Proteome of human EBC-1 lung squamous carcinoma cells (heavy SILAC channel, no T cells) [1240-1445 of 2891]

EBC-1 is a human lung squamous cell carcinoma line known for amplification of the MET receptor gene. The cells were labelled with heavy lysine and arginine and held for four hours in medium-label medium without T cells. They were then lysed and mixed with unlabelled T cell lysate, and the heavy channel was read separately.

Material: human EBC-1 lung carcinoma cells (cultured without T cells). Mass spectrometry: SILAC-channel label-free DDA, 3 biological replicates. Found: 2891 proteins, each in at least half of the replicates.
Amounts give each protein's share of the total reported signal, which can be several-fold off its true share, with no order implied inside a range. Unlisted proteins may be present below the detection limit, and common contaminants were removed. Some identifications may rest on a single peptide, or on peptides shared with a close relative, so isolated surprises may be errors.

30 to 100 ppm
{"gene": "ABHD10", "accession": "Q9NUJ1", "protein": "Palmitoyl-protein thioesterase ABHD10, mitochondrial"}
{"gene": "ABHD11", "accession": "Q8NFV4", "protein": "sn-1-specific diacylglycerol lipase ABHD11"}
{"gene": "ACOT9", "accession": "Q9Y305", "protein": "Acyl-coenzyme A thioesterase 9, mitochondrial"}
{"gene": "ACTR1A", "accession": "P61163", "protein": "Alpha-centractin"}
{"gene": "ADK", "accession": "P55263", "protein": "Adenosine kinase"}
{"gene": "AIMP2", "accession": "Q13155", "protein": "Aminoacyl tRNA synthase complex-interacting multifunctional protein 2"}
{"gene": "ALCAM", "accession": "Q13740", "protein": "CD166 antigen"}
{"gene": "ATIC", "accession": "P31939", "protein": "Bifunctional purine biosynthesis protein ATIC"}
{"gene": "ATP1B1", "accession": "P05026", "protein": "Sodium/potassium-transporting ATPase subunit beta-1"}
{"gene": "ATP2B1", "accession": "P20020", "protein": "Plasma membrane calcium-transporting ATPase 1"}
{"gene": "ATP5MK", "accession": "Q96IX5", "protein": "ATP synthase F(0) complex subunit k, mitochondrial"}
{"gene": "BAIAP2L1", "accession": "Q9UHR4", "protein": "BAR/IMD domain-containing adapter protein 2-like 1"}
{"gene": "BCL2L13", "accession": "Q9BXK5", "protein": "Bcl-2-like protein 13"}
{"gene": "BET1L", "accession": "Q9NYM9", "protein": "BET1-like protein"}
{"gene": "BIN1", "accession": "O00499", "protein": "Myc box-dependent-interacting protein 1"}
{"gene": "BLVRB", "accession": "P30043", "protein": "Flavin reductase (NADPH)"}
{"gene": "BUB3", "accession": "O43684", "protein": "Mitotic checkpoint protein BUB3"}
{"gene": "C11orf54", "accession": "Q9H0W9", "protein": "Ester hydrolase C11orf54"}
{"gene": "CAD", "accession": "P27708", "protein": "Multifunctional protein CAD"}
{"gene": "CANT1", "accession": "Q8WVQ1", "protein": "Soluble calcium-activated nucleotidase 1"}
{"gene": "CAPG", "accession": "P40121", "protein": "Macrophage-capping protein"}
{"gene": "CAPN1", "accession": "P07384", "protein": "Calpain-1 catalytic subunit"}
{"gene": "CBFB", "accession": "Q13951", "protein": "Core-binding factor subunit beta"}
{"gene": "CCAR1", "accession": "Q8IX12", "protein": "Cell division cycle and apoptosis regulator protein 1"}
{"gene": "CD276", "accession": "Q5ZPR3", "protein": "CD276 antigen"}
{"gene": "CD40", "accession": "P25942", "protein": "Tumor necrosis factor receptor superfamily member 5"}
{"gene": "CHRAC1", "accession": "Q9NRG0", "protein": "Chromatin accessibility complex protein 1"}
{"gene": "CISD1", "accession": "Q9NZ45", "protein": "CDGSH iron-sulfur domain-containing protein 1"}
{"gene": "CLMN", "accession": "Q96JQ2", "protein": "Calmin"}
{"gene": "CLPX", "accession": "O76031", "protein": "ATP-dependent clpX-like chaperone, mitochondrial"}
{"gene": "CMC1", "accession": "Q7Z7K0", "protein": "COX assembly mitochondrial protein homolog"}
{"gene": "CMC2", "accession": "Q9NRP2", "protein": "COX assembly mitochondrial protein 2 homolog"}
{"gene": "CNPY4", "accession": "Q8N129", "protein": "Protein canopy homolog 4"}
{"gene": "COA4", "accession": "Q9NYJ1", "protein": "Cytochrome c oxidase assembly factor 4 homolog, mitochondrial"}
{"gene": "COA6", "accession": "Q5JTJ3", "protein": "Cytochrome c oxidase assembly factor 6 homolog"}
{"gene": "COA7", "accession": "Q96BR5", "protein": "Cytochrome c oxidase assembly factor 7"}
{"gene": "COL6A1", "accession": "P12109", "protein": "Collagen alpha-1(VI) chain"}
{"gene": "CORO1B", "accession": "Q9BR76", "protein": "Coronin-1B"}
{"gene": "COX7A2", "accession": "P14406", "protein": "Cytochrome c oxidase subunit 7A2, mitochondrial"}
{"gene": "CPSF7", "accession": "Q8N684", "protein": "Cleavage and polyadenylation specificity factor subunit 7"}
{"gene": "CREB1", "accession": "P16220", "protein": "Cyclic AMP-responsive element-binding protein 1"}
{"gene": "CRELD2", "accession": "Q6UXH1", "protein": "Protein disulfide isomerase CRELD2"}
{"gene": "CTBP1", "accession": "Q13363", "protein": "C-terminal-binding protein 1"}
{"gene": "CTSL", "accession": "P07711", "protein": "Procathepsin L"}
{"gene": "CUSTOS", "accession": "Q96C57", "protein": "Protein CUSTOS"}
{"gene": "DAP", "accession": "P51397", "protein": "Death-associated protein 1"}
{"gene": "DCTN1", "accession": "Q14203", "protein": "Dynactin subunit 1"}
{"gene": "DCTPP1", "accession": "Q9H773", "protein": "dCTP pyrophosphatase 1"}
{"gene": "DCUN1D1", "accession": "Q96GG9", "protein": "DCN1-like protein 1"}
{"gene": "DLGAP4", "accession": "Q9Y2H0", "protein": "Disks large-associated protein 4"}
{"gene": "DNAJB6", "accession": "O75190", "protein": "DnaJ homolog subfamily B member 6"}
{"gene": "DNPH1", "accession": "O43598", "protein": "5-hydroxymethyl-dUMP N-hydrolase"}
{"gene": "DUSP3", "accession": "P51452", "protein": "Dual specificity protein phosphatase 3"}
{"gene": "DYNC1LI2", "accession": "O43237", "protein": "Cytoplasmic dynein 1 light intermediate chain 2"}
{"gene": "ECE1", "accession": "P42892", "protein": "Endothelin-converting enzyme 1"}
{"gene": "EIF3C/EIF3CL", "accession": "Q99613", "protein": "Eukaryotic translation initiation factor 3 subunit C"}
{"gene": "ENY2", "accession": "Q9NPA8", "protein": "Transcription and mRNA export factor ENY2"}
{"gene": "EPDR1", "accession": "Q9UM22", "protein": "Mammalian ependymin-related protein 1"}
{"gene": "EPHA2", "accession": "P29317", "protein": "Ephrin type-A receptor 2"}
{"gene": "EPRS1", "accession": "P07814", "protein": "Bifunctional glutamate/proline--tRNA ligase"}
{"gene": "ESPN", "accession": "B1AK53", "protein": "Espin"}
{"gene": "ETV6", "accession": "P41212", "protein": "Transcription factor ETV6"}
{"gene": "FAF2", "accession": "Q96CS3", "protein": "FAS-associated factor 2"}
{"gene": "FAM107B", "accession": "Q9H098", "protein": "Protein FAM107B"}
{"gene": "FDFT1", "accession": "P37268", "protein": "Squalene synthase"}
{"gene": "GADD45GIP1", "accession": "Q8TAE8", "protein": "Large ribosomal subunit protein mL64"}
{"gene": "GARS1", "accession": "P41250", "protein": "Glycine--tRNA ligase"}
{"gene": "GCA", "accession": "P28676", "protein": "Grancalcin"}
{"gene": "GCC1", "accession": "Q96CN9", "protein": "GRIP and coiled-coil domain-containing protein 1"}
{"gene": "GCLM", "accession": "P48507", "protein": "Glutamate--cysteine ligase regulatory subunit"}
{"gene": "GGCT", "accession": "O75223", "protein": "Gamma-glutamylcyclotransferase"}
{"gene": "GNB1", "accession": "P62873", "protein": "Guanine nucleotide-binding protein G(I)/G(S)/G(T) subunit beta-1"}
{"gene": "GOLGA1", "accession": "Q92805", "protein": "Golgin subfamily A member 1"}
{"gene": "GON7", "accession": "Q9BXV9", "protein": "EKC/KEOPS complex subunit GON7"}
{"gene": "GSPT1", "accession": "P15170", "protein": "Eukaryotic peptide chain release factor GTP-binding subunit ERF3A"}
{"gene": "GTF2E1", "accession": "P29083", "protein": "General transcription factor IIE subunit 1"}
{"gene": "HADH", "accession": "Q16836", "protein": "Hydroxyacyl-coenzyme A dehydrogenase, mitochondrial"}
{"gene": "HLA-G", "accession": "P17693", "protein": "HLA class I histocompatibility antigen, alpha chain G"}
{"gene": "HMBS", "accession": "P08397", "protein": "Porphobilinogen deaminase"}
{"gene": "HMG20A", "accession": "Q9NP66", "protein": "High mobility group protein 20A"}
{"gene": "HTATSF1", "accession": "O43719", "protein": "17S U2 SnRNP complex component HTATSF1"}
{"gene": "IFI35", "accession": "P80217", "protein": "Interferon-induced 35 kDa protein"}
{"gene": "IGFBP7", "accession": "Q16270", "protein": "Insulin-like growth factor-binding protein 7"}
{"gene": "IRF2BPL", "accession": "Q9H1B7", "protein": "Probable E3 ubiquitin-protein ligase IRF2BPL"}
{"gene": "ISCU", "accession": "Q9H1K1", "protein": "Iron-sulfur cluster assembly enzyme ISCU"}
{"gene": "ITPA", "accession": "Q9BY32", "protein": "Inosine triphosphate pyrophosphatase"}
{"gene": "IWS1", "accession": "Q96ST2", "protein": "Protein IWS1 homolog"}
{"gene": "JUP", "accession": "P14923", "protein": "Junction plakoglobin"}
{"gene": "KLC2", "accession": "Q9H0B6", "protein": "Kinesin light chain 2"}
{"gene": "KPNA6", "accession": "O60684", "protein": "Importin subunit alpha-7"}
{"gene": "LUC7L", "accession": "Q9NQ29", "protein": "Putative RNA-binding protein Luc7-like 1"}
{"gene": "LZTFL1", "accession": "Q9NQ48", "protein": "Leucine zipper transcription factor-like protein 1"}
{"gene": "MACF1", "accession": "Q9UPN3", "protein": "Microtubule-actin cross-linking factor 1, isoforms 1/2/3/4/5"}
{"gene": "MAT2B", "accession": "Q9NZL9", "protein": "Methionine adenosyltransferase 2 subunit beta"}
{"gene": "MBD2", "accession": "Q9UBB5", "protein": "Methyl-CpG-binding domain protein 2"}
{"gene": "MBP", "accession": "P02686", "protein": "Myelin basic protein"}
{"gene": "MED15", "accession": "Q96RN5", "protein": "Mediator of RNA polymerase II transcription subunit 15"}
{"gene": "MFF", "accession": "Q9GZY8", "protein": "Mitochondrial fission factor"}
{"gene": "MIA3", "accession": "Q5JRA6", "protein": "Transport and Golgi organization protein 1 homolog"}
{"gene": "MMP24OS", "accession": "A0A0U1RRL7", "protein": "Protein MMP24OS"}
{"gene": "MPHOSPH6", "accession": "Q99547", "protein": "M-phase phosphoprotein 6"}
{"gene": "MRPL1", "accession": "Q9BYD6", "protein": "Large ribosomal subunit protein uL1m"}
{"gene": "MRPL42", "accession": "Q9Y6G3", "protein": "Large ribosomal subunit protein mL42"}
{"gene": "MRPL54", "accession": "Q6P161", "protein": "Large ribosomal subunit protein mL54"}
{"gene": "MRPL58", "accession": "Q14197", "protein": "Large ribosomal subunit protein mL62"}
{"gene": "MRPS6", "accession": "P82932", "protein": "Small ribosomal subunit protein bS6m"}
{"gene": "NAA10", "accession": "P41227", "protein": "N-alpha-acetyltransferase 10"}
{"gene": "NCAPH", "accession": "Q15003", "protein": "Condensin complex subunit 2"}
{"gene": "NDUFA2", "accession": "O43678", "protein": "NADH dehydrogenase [ubiquinone] 1 alpha subcomplex subunit 2"}
{"gene": "NDUFA4", "accession": "O00483", "protein": "Cytochrome c oxidase subunit NDUFA4"}
{"gene": "NDUFA7", "accession": "O95182", "protein": "NADH dehydrogenase [ubiquinone] 1 alpha subcomplex subunit 7"}
{"gene": "NDUFS3", "accession": "O75489", "protein": "NADH dehydrogenase [ubiquinone] iron-sulfur protein 3, mitochondrial"}
{"gene": "NHERF2", "accession": "Q15599", "protein": "Na(+)/H(+) exchange regulatory cofactor NHE-RF2"}
{"gene": "NOSIP", "accession": "Q9Y314", "protein": "Nitric oxide synthase-interacting protein"}
{"gene": "NPC1", "accession": "O15118", "protein": "NPC intracellular cholesterol transporter 1"}
{"gene": "NPLOC4", "accession": "Q8TAT6", "protein": "Nuclear protein localization protein 4 homolog"}
{"gene": "NT5C3A", "accession": "Q9H0P0", "protein": "Cytosolic 5'-nucleotidase 3A"}
{"gene": "NUBP1", "accession": "P53384", "protein": "Cytosolic Fe-S cluster assembly factor NUBP1"}
{"gene": "NUP133", "accession": "Q8WUM0", "protein": "Nuclear pore complex protein Nup133"}
{"gene": "NUP210", "accession": "Q8TEM1", "protein": "Nuclear pore membrane glycoprotein 210"}
{"gene": "NUP35", "accession": "Q8NFH5", "protein": "Nucleoporin NUP35"}
{"gene": "NUP98", "accession": "P52948", "protein": "Nuclear pore complex protein Nup98-Nup96"}
{"gene": "OS9", "accession": "Q13438", "protein": "Protein OS-9"}
{"gene": "PATJ", "accession": "Q8NI35", "protein": "InaD-like protein"}
{"gene": "PDCD4", "accession": "Q53EL6", "protein": "Programmed cell death protein 4"}
{"gene": "PDCD6", "accession": "O75340", "protein": "Programmed cell death protein 6"}
{"gene": "PDCD6IP", "accession": "Q8WUM4", "protein": "Programmed cell death 6-interacting protein"}
{"gene": "PDCL3", "accession": "Q9H2J4", "protein": "Phosducin-like protein 3"}
{"gene": "PEF1", "accession": "Q9UBV8", "protein": "Peflin"}
{"gene": "PGAM5", "accession": "Q96HS1", "protein": "Serine/threonine-protein phosphatase PGAM5, mitochondrial"}
{"gene": "PGP", "accession": "A6NDG6", "protein": "Glycerol-3-phosphate phosphatase"}
{"gene": "PLPBP", "accession": "O94903", "protein": "Pyridoxal phosphate homeostasis protein"}
{"gene": "PLS1", "accession": "Q14651", "protein": "Plastin-1"}
{"gene": "PMM2", "accession": "O15305", "protein": "Phosphomannomutase 2"}
{"gene": "PNP", "accession": "P00491", "protein": "Purine nucleoside phosphorylase"}
{"gene": "POLR1D", "accession": "P0DPB6", "protein": "DNA-directed RNA polymerases I and III subunit RPAC2"}
{"gene": "POLR2I", "accession": "P36954", "protein": "DNA-directed RNA polymerase II subunit RPB9"}
{"gene": "POLR2J/POLR2J3/POLR2J2", "accession": "P52435", "protein": "DNA-directed RNA polymerase II subunit RPB11-a"}
{"gene": "POR", "accession": "P16435", "protein": "NADPH--cytochrome P450 reductase"}
{"gene": "PPP2CA", "accession": "P67775", "protein": "Serine/threonine-protein phosphatase 2A catalytic subunit alpha isoform"}
{"gene": "PPP6R3", "accession": "Q5H9R7", "protein": "Serine/threonine-protein phosphatase 6 regulatory subunit 3"}
{"gene": "PRMT1", "accession": "Q99873", "protein": "Protein arginine N-methyltransferase 1"}
{"gene": "PSMA2", "accession": "P25787", "protein": "Proteasome subunit alpha type-2"}
{"gene": "PSMD12", "accession": "O00232", "protein": "26S proteasome non-ATPase regulatory subunit 12"}
{"gene": "PTPN1", "accession": "P18031", "protein": "Tyrosine-protein phosphatase non-receptor type 1"}
{"gene": "PTPRJ", "accession": "Q12913", "protein": "Receptor-type tyrosine-protein phosphatase eta"}
{"gene": "QSOX2", "accession": "Q6ZRP7", "protein": "Sulfhydryl oxidase 2"}
{"gene": "RAB5C", "accession": "P51148", "protein": "Ras-related protein Rab-5C"}
{"gene": "RAD23A", "accession": "P54725", "protein": "UV excision repair protein RAD23 homolog A"}
{"gene": "RAD50", "accession": "Q92878", "protein": "DNA repair protein RAD50"}
{"gene": "RAMAC", "accession": "Q9BTL3", "protein": "RNA guanine-N7 methyltransferase activating subunit"}
{"gene": "RAP1GDS1", "accession": "P52306", "protein": "Rap1 GTPase-GDP dissociation stimulator 1"}
{"gene": "RBM27", "accession": "Q9P2N5", "protein": "RNA-binding protein 27"}
{"gene": "RECQL", "accession": "P46063", "protein": "ATP-dependent DNA helicase Q1"}
{"gene": "RNF113A", "accession": "O15541", "protein": "E3 ubiquitin-protein ligase RNF113A"}
{"gene": "RNF126", "accession": "Q9BV68", "protein": "E3 ubiquitin-protein ligase RNF126"}
{"gene": "RPL23A", "accession": "P62750", "protein": "Large ribosomal subunit protein uL23"}
{"gene": "RPL31", "accession": "P62899", "protein": "Large ribosomal subunit protein eL31"}
{"gene": "RPL38", "accession": "P63173", "protein": "Large ribosomal subunit protein eL38"}
{"gene": "RPL4", "accession": "P36578", "protein": "Large ribosomal subunit protein uL4"}
{"gene": "RPL5", "accession": "P46777", "protein": "Large ribosomal subunit protein uL18"}
{"gene": "RPS11", "accession": "P62280", "protein": "Small ribosomal subunit protein uS17"}
{"gene": "RPS15A", "accession": "P62244", "protein": "Small ribosomal subunit protein uS8"}
{"gene": "RPS2", "accession": "P15880", "protein": "Small ribosomal subunit protein uS5"}
{"gene": "RPS29", "accession": "P62273", "protein": "Small ribosomal subunit protein uS14"}
{"gene": "RRP15", "accession": "Q9Y3B9", "protein": "RRP15-like protein"}
{"gene": "S100A14", "accession": "Q9HCY8", "protein": "Protein S100-A14"}
{"gene": "SDF2", "accession": "Q99470", "protein": "Stromal cell-derived factor 2"}
{"gene": "SIX4", "accession": "Q9UIU6", "protein": "Homeobox protein SIX4"}
{"gene": "SKIC8", "accession": "Q9GZS3", "protein": "Superkiller complex protein 8"}
{"gene": "SLC1A5", "accession": "Q15758", "protein": "Neutral amino acid transporter B(0)"}
{"gene": "SMNDC1", "accession": "O75940", "protein": "Survival of motor neuron-related-splicing factor 30"}
{"gene": "SNRPG/SNRPGP15", "accession": "P62308", "protein": "Small nuclear ribonucleoprotein G"}
{"gene": "SPINT2", "accession": "O43291", "protein": "Kunitz-type protease inhibitor 2"}
{"gene": "SRP68", "accession": "Q9UHB9", "protein": "Signal recognition particle subunit SRP68"}
{"gene": "SRSF4", "accession": "Q08170", "protein": "Serine/arginine-rich splicing factor 4"}
{"gene": "SSR4", "accession": "P51571", "protein": "Translocon-associated protein subunit delta"}
{"gene": "STT3A", "accession": "P46977", "protein": "Dolichyl-diphosphooligosaccharide--protein glycosyltransferase subunit STT3A"}
{"gene": "STX16", "accession": "O14662", "protein": "Syntaxin-16"}
{"gene": "STX3", "accession": "Q13277", "protein": "Syntaxin-3"}
{"gene": "STX6", "accession": "O43752", "protein": "Syntaxin-6"}
{"gene": "SUGT1", "accession": "Q9Y2Z0", "protein": "Protein SGT1 homolog"}
{"gene": "SYAP1", "accession": "Q96A49", "protein": "Synapse-associated protein 1"}
{"gene": "TGOLN2", "accession": "O43493", "protein": "Trans-Golgi network integral membrane protein 2"}
{"gene": "THBD", "accession": "P07204", "protein": "Thrombomodulin"}
{"gene": "THOC7", "accession": "Q6I9Y2", "protein": "THO complex subunit 7"}
{"gene": "THUMPD1", "accession": "Q9NXG2", "protein": "THUMP domain-containing protein 1"}
{"gene": "TM9SF3", "accession": "Q9HD45", "protein": "Transmembrane 9 superfamily member 3"}
{"gene": "TMA16", "accession": "Q96EY4", "protein": "Translation machinery-associated protein 16"}
{"gene": "TMED2", "accession": "Q15363", "protein": "Transmembrane emp24 domain-containing protein 2"}
{"gene": "TMEM109", "accession": "Q9BVC6", "protein": "Voltage-gated monoatomic cation channel TMEM109"}
{"gene": "TOMM5", "accession": "Q8N4H5", "protein": "Mitochondrial import receptor subunit TOM5 homolog"}
{"gene": "TOX4", "accession": "O94842", "protein": "TOX high mobility group box family member 4"}
{"gene": "TP53BP1", "accession": "Q12888", "protein": "TP53-binding protein 1"}
{"gene": "TRIR", "accession": "Q9BQ61", "protein": "Telomerase RNA component interacting RNase"}
{"gene": "TUBA4A", "accession": "P68366", "protein": "Tubulin alpha-4A chain"}
{"gene": "U2SURP", "accession": "O15042", "protein": "U2 snRNP-associated SURP motif-containing protein"}
{"gene": "UBTF", "accession": "P17480", "protein": "Nucleolar transcription factor 1"}
{"gene": "UFM1", "accession": "P61960", "protein": "Ubiquitin-fold modifier 1"}
{"gene": "UROD", "accession": "P06132", "protein": "Uroporphyrinogen decarboxylase"}
{"gene": "VMA22", "accession": "Q96NT0", "protein": "Vacuolar ATPase assembly protein VMA22"}
{"gene": "VPS28", "accession": "Q9UK41", "protein": "Vacuolar protein sorting-associated protein 28 homolog"}
{"gene": "VPS4A", "accession": "Q9UN37", "protein": "Vacuolar protein sorting-associated protein 4A"}
{"gene": "VTI1B", "accession": "Q9UEU0", "protein": "Vesicle transport through interaction with t-SNAREs homolog 1B"}
{"gene": "WASF2", "accession": "Q9Y6W5", "protein": "Actin-binding protein WASF2"}
{"gene": "YAP1", "accession": "P46937", "protein": "Transcriptional coactivator YAP1"}